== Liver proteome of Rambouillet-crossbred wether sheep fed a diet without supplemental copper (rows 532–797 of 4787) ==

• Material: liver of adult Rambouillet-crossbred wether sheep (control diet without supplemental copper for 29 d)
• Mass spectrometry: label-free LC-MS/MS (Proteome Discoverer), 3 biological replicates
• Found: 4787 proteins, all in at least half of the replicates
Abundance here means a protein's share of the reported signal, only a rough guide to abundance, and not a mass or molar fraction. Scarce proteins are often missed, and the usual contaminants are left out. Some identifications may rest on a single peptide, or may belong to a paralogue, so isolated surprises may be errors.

EF-hand domain-containing protein (JEQ12_015697) [A0A836D6H4]: 0.027%; Translocase of outer mitochondrial membrane 70 (TOMM70) [W5Q9E1]: 0.027%; inorganic diphosphatase (JEQ12_012943) [A0A6P3YTA4]: 0.027%; Fumarylacetoacetate hydrolase domain-containing protein 2 (LOC101114342) [W5PXA6]: 0.027%; Aspartate--tRNA ligase, cytoplasmic (JEQ12_009642) [A0A836ANK0]: 0.027%; ATP-dependent RNA helicase (SENP3) [W5PYK0]: 0.027%; Proteasome activator subunit 2 (PSME2) [W5QD41]: 0.027%; Protein transport protein SEC23 (SEC23A) [W5PF11]: 0.027%; Endoribonuclease LACTB2 (LACTB2) [W5P1U3]: 0.027%; 40S ribosomal protein S19 (JEQ12_005372) [A0A836A281]: 0.027%; AP complex subunit beta (AP2B1) [A0A6P3EI53]: 0.027%; very-long-chain enoyl-CoA reductase (JEQ12_016213) [A0A6P7E2N2]: 0.027%; 40S ribosomal protein S20 (RPS20) [W5PZT4]: 0.027%; Protein phosphatase 2 scaffold subunit Aalpha (JEQ12_005638) [A0A836CW15]: 0.027%; Doublecortin domain-containing protein (JEQ12_008669) [A0A836ALN5]: 0.027%; Cytochrome P450 (CYP2D6) [F1CGV1]: 0.027%; Proteasome subunit alpha type-1 (JEQ12_006056) [A0A835ZT31]: 0.027%; pyridoxal 5'-phosphate synthase (JEQ12_002876) [A0A836D1J4]: 0.027%; Galectin (JEQ12_015116) [A0A836ABE0]: 0.026%; Erlin-2 (JEQ12_013237) [A0A836CPU0]: 0.026%; Collagen alpha-1(XIV) chain (JEQ12_019571) [A0A836D2Z7]: 0.026%; Ras-related protein Rab-1A (JEQ12_013805) [A0A836A6V6]: 0.026%; Basement membrane-specific heparan sulfate proteoglycan core protein (JEQ12_010138) [A0A836AEL7]: 0.026%; Tripeptidyl-peptidase 2 (JEQ12_002297) [A0A6P3YNL4]: 0.026%; branched-chain-amino-acid transaminase (JEQ12_005522) [A0A836A2I9]: 0.026%; Polyadenylate-binding protein (JEQ12_019477) [A0A6P7ECX8]: 0.026%.
small monomeric GTPase (RAB8A) [C5IJ83]: 0.026%; Adenosine kinase (ADK) [W5PFM8]: 0.025%; Tetratricopeptide repeat protein 38 (JEQ12_015243) [A0A6P7E0R1]: 0.025%; Chromosome 21 open reading frame 33 (C21orf33) [C5IWT4]: 0.025%; Bifunctional glutamate/proline--tRNA ligase (JEQ12_003567) [A0A6P3EJF6]: 0.025%; Nucleolin (JEQ12_009941) [A0A836AN40]: 0.025%; 14-3-3 domain-containing protein (JEQ12_004667) [A0A835ZWV0]: 0.025%; MICOS complex subunit MIC60 (JEQ12_013876) [A0A836D7A8]: 0.025%; Calcium-transporting ATPase (ATP2A2) [W5Q3Y8]: 0.025%; Ribosomal protein L23/L25 N-terminal domain-containing protein (JEQ12_015363) [A0A6P3YL78]: 0.025%; Cathepsin B (JEQ12_009354) [A0A836AFX3]: 0.025%; 2-oxo-4-hydroxy-4-carboxy-5-ureidoimidazoline decarboxylase (JEQ12_002129) [A0A6P3YKU1]: 0.025%; Enoyl-CoA hydratase domain-containing protein 3, mitochondrial (JEQ12_004119) [A0A6P3YLS3]: 0.024%; L-type lectin-like domain-containing protein (JEQ12_016611) [A0A836AGW3]: 0.024%; ATP synthase-coupling factor 6, mitochondrial (JEQ12_001243) [A0A836APP1]: 0.024%; NIMA related kinase 9 (TMED10) [W5NUK4]: 0.024%; Nicotinamide N-methyltransferase-like (JEQ12_005936) [A0A835ZSP6]: 0.024%; Uncharacterized protein (JEQ12_011466) [A0A835ZVK8]: 0.024%; Chloride intracellular channel protein (CLIC4) [W5P8X9]: 0.024%; CD163 molecule (W5NY03): 0.024%; F-actin-capping protein subunit beta (JEQ12_010171) [A0A836D7J4]: 0.024%; 26S proteasome non-ATPase regulatory subunit 1 (JEQ12_009937) [A0A6P3YGA1]: 0.024%; Major facilitator superfamily (MFS) profile domain-containing protein (JEQ12_011166) [A0A836CRS0]: 0.023%; DNA damage-binding protein 1 (JEQ12_011109) [A0A835ZMR5]: 0.023%; ATP-binding cassette sub-family D member 3 (JEQ12_000565) [A0A6P3TR93]: 0.023%; Isoaspartyl peptidase/L-asparaginase (JEQ12_011131) [A0A835ZXD8]: 0.023%.
14-3-3 domain-containing protein (JEQ12_019476) [A0A836A0S9]: 0.023%; Hydroxymethylglutaryl-CoA lyase, mitochondrial (JEQ12_010107) [A0A836AP42]: 0.023%; Uncharacterized protein (JEQ12_000998) [A0A6P7ELZ6]: 0.023%; Solute carrier organic anion transporter family member (SLCO2B1) [W5PN38]: 0.023%; 60S ribosomal protein L13a (RPL13A) [W5PUH8]: 0.023%; FERM domain-containing protein (JEQ12_005895) [A0A835ZSP7]: 0.023%; WD repeat-containing protein 1 (JEQ12_017616) [A0A836AB40]: 0.023%; Antithrombin-III (JEQ12_003887) [A0A836A7C4]: 0.023%; Ribosomal protein (JEQ12_010288) [A0A835ZUS5]: 0.023%; UDP-glucuronosyltransferase (LOC101117764) [W5PH14]: 0.023%; S-methyl-5'-thioadenosine phosphorylase (MTAP) [A0A6P7DNP6]: 0.023%; Proteasome subunit alpha type (JEQ12_007924) [A0A836CUP4]: 0.022%; carnitine O-palmitoyltransferase (JEQ12_011337) [A0A835ZRT7]: 0.022%; Bromodomain adjacent to zinc finger domain protein 1A (JEQ12_007918) [A0A835ZWZ5]: 0.022%; Galactokinase (JEQ12_002450) [A0A6P3YP77]: 0.022%; Cytochrome P450 (JEQ12_005349) [A0A836CX50]: 0.022%; Sorbitol dehydrogenase (SORD) [P07846]: 0.022%; FAD dependent oxidoreductase domain-containing protein (JEQ12_007400) [A0A836CV78]: 0.022%; C-type lectin domain-containing protein (JEQ12_011458) [A0A836CR34]: 0.022%; Heme binding protein 1 (HEBP1) [W5QI36]: 0.022%; Cullin family profile domain-containing protein (JEQ12_005887) [A0A835ZRV9]: 0.022%; Nicotinate-nucleotide pyrophosphorylase [carboxylating] (JEQ12_012505) [A0A835ZKC9]: 0.022%; LIM and SH3 domain protein 1 (JEQ12_002850) [A0A6P3EDE6]: 0.022%; Cell division control protein 42 homolog (JEQ12_010135) [A0A6P3E6S8]: 0.022%; Coatomer subunit beta' (COPB2) [W5PAX6]: 0.022%; Cyclin-D-binding Myb-like transcription factor 1 (JEQ12_015421) [A0A836AIG2]: 0.022%.
Acetyltransferase component of pyruvate dehydrogenase complex (DLAT) [W5Q2C5]: 0.022%; Proteasome subunit beta (PSMB1) [W5P500]: 0.022%; Histidine kinase/HSP90-like ATPase domain-containing protein (JEQ12_012287) [A0A6P3YTK2]: 0.022%; Carbonic anhydrase (CA2) [W5PTU7]: 0.022%; Uncharacterized protein (JEQ12_012661) [A0A6P7DFT3]: 0.022%; Mitochondrial import inner membrane translocase subunit (JEQ12_016514) [A0A6P7E6A4]: 0.022%; Beta-2-microglobulin (JEQ12_018561) [A0A836ADX0]: 0.022%; ATP-dependent 6-phosphofructokinase (PFKM) [A0A3Q9U3M0]: 0.022%; 60S ribosomal protein L30 (JEQ12_001747) [A0A836A0U0]: 0.021%; Kynureninase (KYNU) [W5PJN6]: 0.021%; Atlastin GTPase 3 (ATL3) [W5NY07]: 0.021%; Transthyretin (TTR) [P12303]: 0.021%; Uncharacterized protein (JEQ12_009660) [A0A6P3YG29]: 0.021%; Peroxiredoxin 2 (PRDX2) [C8BKC5]: 0.021%; Prosaposin (JEQ12_012959) [A0A835ZK16]: 0.021%; Nicotinate phosphoribosyltransferase (JEQ12_019156) [A0A836A978]: 0.021%; Aminopeptidase (JEQ12_002867) [A0A836A142]: 0.021%; 40S ribosomal protein S13 (JEQ12_006040) [A0A835ZZL8]: 0.021%; CN hydrolase domain-containing protein (JEQ12_001318) [A0A836APS6]: 0.021%; Succinate-semialdehyde dehydrogenase (JEQ12_010727) [A0A6P3YNF6]: 0.021%; Uncharacterized protein (JEQ12_018405) [A0A6P7E9J3]: 0.021%; Uncharacterized protein (JEQ12_007243) [A0A6P7D239]: 0.021%; Haloacid dehalogenase-like hydrolase domain-containing protein 3 (JEQ12_008712) [A0A836AMB3]: 0.02%; Fibrinogen beta chain (FGB) [W5NQ45]: 0.02%; NAD(P) dependent steroid dehydrogenase-like (NSDHL) [A0A6P7DJ47]: 0.02%; Fructose-bisphosphate aldolase (JEQ12_012484) [A0A835ZJZ2]: 0.02%.
60S ribosomal protein L8 (RPL8) [W5PSW9]: 0.02%; Na(+)/H(+) exchange regulatory cofactor NHE-RF (SLC9A3R1) [W5PRP1]: 0.02%; ATP-dependent 6-phosphofructokinase (JEQ12_001875) [A0A6P7DDP9]: 0.02%; Glutathione S-transferase (JEQ12_018918) [A0A6P7EDQ0]: 0.02%; UDP-glucuronosyltransferase (W5PHZ3): 0.02%; UDP-glucose:glycoprotein glucosyltransferase 1 (JEQ12_009402) [A0A836AN82]: 0.02%; 40S ribosomal protein S25 (W5NXN6): 0.02%; Proteasome subunit alpha type (PSMA5) [W5QD30]: 0.02%; Proteasome subunit alpha type (PSMA3) [W5QIY3]: 0.02%; All-trans-retinol 13,14-reductase (JEQ12_013857) [A0A836AJL2]: 0.02%; General vesicular transport factor p115 (JEQ12_017520) [A0A6P3TEX5]: 0.02%; Desmin (DES) [W5QG29]: 0.02%; Catenin alpha 1 (CTNNA1) [A0A6P7E7A1]: 0.02%; Serotransferrin (TF) [W5PF65]: 0.02%; Canopy FGF signaling regulator 2 (CNPY2) [W5PI22]: 0.02%; Ribosomal protein L5 eukaryotic C-terminal domain-containing protein (W5PF97): 0.02%; GTP-binding nuclear protein Ran (JEQ12_007214) [A0A835ZXJ7]: 0.02%; Proteasome 26S subunit, ATPase 5 (PSMC5) [W5PW97]: 0.02%; Ribonuclease inhibitor (JEQ12_011425) [A0A835ZPT1]: 0.02%; Cullin associated and neddylation dissociated 1 (CAND1) [W5NVQ4]: 0.02%; Sarcosine dehydrogenase, mitochondrial (JEQ12_013395) [A0A836D2W4]: 0.02%; RING-type domain-containing protein (JEQ12_009028) [A0A836ACE2]: 0.019%; 60S ribosomal protein L11 (JEQ12_010112) [A0A836D617]: 0.019%; Transmembrane p24 trafficking protein 7 (TMED7) [W5Q4H1]: 0.019%; Uncharacterized protein (JEQ12_013770) [A0A6P3E274]: 0.019%; G protein subunit alpha i2 (GNAI2) [W5PKD3]: 0.019%.
60S ribosomal protein L23 (JEQ12_015684) [A0A836A5C2]: 0.019%; 26S proteasome non-ATPase regulatory subunit 11 (JEQ12_003306) [A0A6P3YL05]: 0.019%; Lamin-B2 (JEQ12_016513) [A0A836A635]: 0.019%; Bile salt export pump (JEQ12_009546) [A0A836ADN8]: 0.019%; Tricarboxylate transport protein, mitochondrial (JEQ12_007582) [A0A6P7D1A0]: 0.019%; Cystathionine gamma-lyase (CTH) [W5PQY4]: 0.019%; Leukotriene A(4) hydrolase (LTA4H) [W5PRR5]: 0.019%; Ectonucleoside triphosphate diphosphohydrolase 5 (JEQ12_018459) [A0A6P3EGD5]: 0.019%; Sulfotransferase (LOC101120084) [W5PJL5]: 0.019%; Myosin-10 (JEQ12_003050) [A0A836AAG9]: 0.019%; Dimethylglycine dehydrogenase, mitochondrial (JEQ12_017778) [A0A836AB66]: 0.019%; 26S proteasome non-ATPase regulatory subunit 3 (JEQ12_002822) [A0A6P7EJS9]: 0.019%; Sushi domain-containing protein (JEQ12_003536) [A0A836A4R9]: 0.019%; 40S ribosomal protein S7 (JEQ12_008667) [A0A836AM90]: 0.019%; methylcrotonoyl-CoA carboxylase (JEQ12_006785) [A0A836A2Q1]: 0.019%; UV excision repair protein RAD23 (JEQ12_008759) [A0A6P7DMM3]: 0.019%; Transgelin (TAGLN) [W5P214]: 0.019%; 60S ribosomal protein L35 (JEQ12_001265) [A0A836D8F8]: 0.019%; Elongation factor 1-beta (JEQ12_009781) [A0A6P7DWW1]: 0.019%; ATP-dependent (S)-NAD(P)H-hydrate dehydratase (CARKD) [A0A836CYT2]: 0.019%; Protein transport protein Sec31A (JEQ12_017562) [A0A836D2D5]: 0.019%; cathepsin X (JEQ12_004460) [A0A835ZYE9]: 0.019%; Interferon-induced GTP-binding protein Mx1 (JEQ12_001840) [A0A836AFJ0]: 0.018%; Dihydropyrimidinase like 2 (DPYSL2) [W5PJ54]: 0.018%; 25-hydroxycholesterol 7-alpha-hydroxylase (JEQ12_019328) [A0A836D0E0]: 0.018%; 60S ribosomal protein L17 (W5P2V5): 0.018%.
Fermitin family member 2 (FERMT2) [W5QIT6]: 0.018%; Serpin domain-containing protein (JEQ12_008022) [A0A835ZPL0]: 0.018%; Serine/threonine kinase 24 (STK24) [W5NZ04]: 0.018%; phosphoglucomutase (alpha-D-glucose-1,6-bisphosphate-dependent) (JEQ12_017346) [A0A6P3YJM8]: 0.018%; Thimet oligopeptidase 1 (THOP1) [W5PVH6]: 0.018%; ATP synthase F1 subunit epsilon (JEQ12_010026) [A0A6P7DRA9]: 0.018%; dolichyl-diphosphooligosaccharide--protein glycotransferase (STT3A) [W5PPJ0]: 0.018%; Protein disulfide isomerase family A member 5 (PDIA5) [W5QG21]: 0.018%; NADH dehydrogenase [ubiquinone] flavoprotein 1, mitochondrial (NDUFV1) [W5PUX0]: 0.018%; 2'-5' oligoadenylate synthase (JEQ12_007340) [A0A836CV58]: 0.018%; NADH dehydrogenase [ubiquinone] 1 alpha subcomplex subunit 10, mitochondrial (NDUFA10) [A0A8V6WD49]: 0.018%; Ankyrin 3 (JEQ12_012896) [A0A836CQ04]: 0.018%; Guanine deaminase (GDA) [W5PT84]: 0.018%; palmitoyl-protein hydrolase (JEQ12_017290) [A0A6P7E7Q5]: 0.018%; Lumican (LUM) [A0A6P3EAC6]: 0.018%; Signal transducer and activator of transcription (JEQ12_009709) [A0A6P3CX40]: 0.018%; Annexin (ANXA7) [W5PCN2]: 0.018%; Hypoxanthine phosphoribosyltransferase (JEQ12_013255) [A0A6P3YQN7]: 0.018%; 60S ribosomal protein L31 (JEQ12_014155) [A0A836AKL2]: 0.018%; Uncharacterized protein (JEQ12_011525) [A0A835ZRP7]: 0.018%; Asialoglycoprotein receptor 2 (LOC101115381) [W5PJV4]: 0.018%; ABC-type glutathione-S-conjugate transporter (ABCC2) [W5PU11]: 0.018%; Tropomyosin alpha-3 chain-like (JEQ12_008321) [A0A836CSP8]: 0.018%; Ferritin (JEQ12_011126) [A0A6P9FNB3]: 0.018%; Retinol binding protein 1 (W5PAM5): 0.018%; 40S ribosomal protein S6 (JEQ12_009209) [A0A6P3E9D6]: 0.018%.
RAB11B, member RAS oncogene family (RAB11B) [W5P0V5]: 0.018%; Beta-lactamase-related domain-containing protein (JEQ12_018194) [A0A6P3YIY0]: 0.018%; Arp2/3 complex 34 kDa subunit (JEQ12_002227) [A0A6P7DS49]: 0.017%; Uncharacterized protein (JEQ12_004458) [A0A6P7EN68]: 0.017%; Glycosyl hydrolases family 22 (GH22) domain-containing protein (LOC101102714) [W5QGQ2]: 0.017%; Peptidase A1 domain-containing protein (W5P4H9): 0.017%; N-acylneuraminate cytidylyltransferase (JEQ12_014875) [A0A6P3YH97]: 0.017%; 60S ribosomal protein L28 (JEQ12_005713) [A0A836CW43]: 0.017%; 60S ribosomal protein L18a (W5PYH9): 0.017%; sarcosine oxidasee (formaldehyde-forming) (JEQ12_003253) [A0A835ZXA7]: 0.017%; RING-type domain-containing protein (JEQ12_003052) [A0A836A963]: 0.017%; HMA domain-containing protein (JEQ12_016990) [A0A836D5W4]: 0.017%; Heterogeneous nuclear ribonucleoprotein M (HNRNPM) [W5P1D7]: 0.017%; Lon protease homolog, mitochondrial (LONP1) [A0A836A3B9]: 0.017%; BRO1 domain-containing protein (JEQ12_008174) [A0A835ZNE3]: 0.017%; Proteasome subunit alpha type (JEQ12_015648) [A0A836AIB6]: 0.017%; VWFA domain-containing protein (JEQ12_001909) [A0A836AQS6]: 0.017%; Integrin beta-1 (ITGB1) [B0FYY4]: 0.017%; UMP-CMP kinase (CMPK1) [W5P075]: 0.017%; Sorting nexin-2 (JEQ12_016570) [A0A6P3YHY5]: 0.017%; Lactotransferrin (JEQ12_008530) [A0A836CWA4]: 0.017%; 26S proteasome non-ATPase regulatory subunit 2 (JEQ12_001539) [A0A6P3E826]: 0.017%; AAA+ ATPase domain-containing protein (JEQ12_015461) [A0A836A4Z6]: 0.017%; Ribosomal protein S7 domain-containing protein (JEQ12_005803) [A0A836CW72]: 0.017%; Hemopexin (HPX) [W5QAB1]: 0.017%; START domain-containing protein (JEQ12_003424) [A0A836A9K1]: 0.017%.
Ig-like domain-containing protein (JEQ12_016723) [A0A6P3EDY8]: 0.017%; Cytochrome b5 heme-binding domain-containing protein (JEQ12_007137) [A0A835ZXG0]: 0.017%; Ribosomal protein L22 (RPL22) [W5PU40]: 0.017%; HIT domain-containing protein (JEQ12_009048) [A0A836D8U0]: 0.016%; Gelsolin (JEQ12_008670) [A0A836D5U8]: 0.016%; Sorting nexin (JEQ12_004242) [A0A6P3TJB7]: 0.016%; peptidylprolyl isomerase (JEQ12_011187) [A0A835ZRF3]: 0.016%; 15-hydroxyprostaglandin dehydrogenase [NAD(+)] (JEQ12_009357) [A0A6P7DP34]: 0.016%; FGGY carbohydrate kinase domain-containing protein (JEQ12_000391) [A0A6P3TDD5]: 0.016%; SEC24 homolog C, COPII coat complex component (SEC24C) [W5PDT3]: 0.016%; VH region (VH) [A2P2I3]: 0.016%; Acyl-CoA dehydrogenase family member 9, mitochondrial (JEQ12_008609) [A0A835ZNZ1]: 0.016%; Gephyrin (GPHN) [W5QJ45]: 0.016%; Heterogeneous nuclear ribonucleoprotein A3 (HNRNPA3) [A0A6P3E192]: 0.016%; NSF attachment protein alpha (NAPA) [W5PNM6]: 0.016%; Large ribosomal subunit protein eL24 (JEQ12_001330) [A0A6P3E7S8]: 0.016%; Cytochrome b-c1 complex subunit Rieske, mitochondrial (JEQ12_004770) [A0A8N7XJ95]: 0.016%; AP-2 complex subunit mu (JEQ12_001546) [A0A6P3E0B5]: 0.016%; Ribosomal protein L27a (RPL27A) [W5NQC8]: 0.016%; Ribosomal protein L18e/L15P domain-containing protein (JEQ12_005511) [A0A6P3EFU1]: 0.016%; Tubulin alpha chain (TUBA4A) [C5ISA2]: 0.016%; AP-2 complex subunit alpha (JEQ12_005566) [A0A835ZT98]: 0.016%; RRM domain-containing protein (JEQ12_017557) [A0A836AER1]: 0.016%; Coatomer subunit gamma (JEQ12_008615) [A0A835ZQB6]: 0.016%; 60S ribosomal protein L27 (JEQ12_002708) [A0A836CZ46]: 0.015%; Solute carrier family 37 member 4 (SLC37A4) [W5PS35]: 0.015%.
2-oxoisovalerate dehydrogenase subunit alpha (B2LSM3): 0.015%; 4-aminobutyrate aminotransferase, mitochondrial (JEQ12_012321) [A0A835ZI72]: 0.015%; t-SNARE coiled-coil homology domain-containing protein (JEQ12_007215) [A0A835ZZ57]: 0.015%; Aminoacyl tRNA synthase complex-interacting multifunctional protein 2 (AIMP2) [W5NTZ9]: 0.015%; 14-3-3 protein theta (JEQ12_013635) [A0A836D341]: 0.015%; Uncharacterized protein (JEQ12_008816) [A0A6P7DMI6]: 0.015%; ADP-ribosylation factor 6 (ARF6) [C5IWU1]: 0.015%; Dolichyl-diphosphooligosaccharide--protein glycosyltransferase 48 kDa subunit (DDOST) [W5PGX0]: 0.015%; Isochorismatase-like domain-containing protein (JEQ12_016551) [A0A836AGT5]: 0.015%; Tubulin monoglycylase TTLL3 (JEQ12_008269) [A0A835ZZK3]: 0.015%; Core histone macro-H2A (LOC101104574) [W5PZ59]: 0.015%; Methyltransferase type 11 domain-containing protein (JEQ12_014388) [A0A836A7T5]: 0.015%; Delta(24)-sterol reductase (JEQ12_000378) [A0A6P3DYB3]: 0.015%; Acidic leucine-rich nuclear phosphoprotein 32 family member (ANP32A) [W5QB24]: 0.015%; glutamine--fructose-6-phosphate transaminase (isomerizing) (GFPT1) [A0A6P3YIB6]: 0.015%; Lipid-binding serum glycoprotein N-terminal domain-containing protein (JEQ12_004558) [A0A836CWP3]: 0.015%; AB hydrolase-1 domain-containing protein (JEQ12_010835) [A0A836CVT8]: 0.015%; Aspartyl aminopeptidase (JEQ12_009877) [A0A836ABY1]: 0.015%; 40S ribosomal protein S27 (RPS27L) [W5QHZ7]: 0.015%; Cordon-bleu protein-like 1 (JEQ12_009567) [A0A836ANG1]: 0.015%; Malectin (JEQ12_007373) [A0A6P3YMJ1]: 0.015%; Aldehyde dehydrogenase family 16 member A1 (JEQ12_005550) [A0A835ZVN0]: 0.015%; Methylcrotonoyl-CoA carboxylase 1 (MCCC1) [W5QHK3]: 0.015%; Complement C2 (JEQ12_010483) [A0A835ZVB8]: 0.015%; LEM domain-containing protein (JEQ12_020189) [A0A835ZIP8]: 0.015%; Dynactin subunit 1 (JEQ12_014113) [A0A836D4S0]: 0.015%.
SRP54-type proteins GTP-binding domain-containing protein (JEQ12_011052) [A0A6P7DC98]: 0.015%; VWFA domain-containing protein (JEQ12_001910) [A0A836D8W5]: 0.015%; Phenazine biosynthesis like protein domain containing (PBLD) [A0A6P7DGY2]: 0.015%; MIA SH3 domain ER export factor 3 (MIA3) [W5PVV7]: 0.015%; NADH dehydrogenase [ubiquinone] iron-sulfur protein 2, mitochondrial (JEQ12_001098) [A0A836AGZ4]: 0.015%; MHC class I antigen (OLA-I) [R9WEY1]: 0.015%.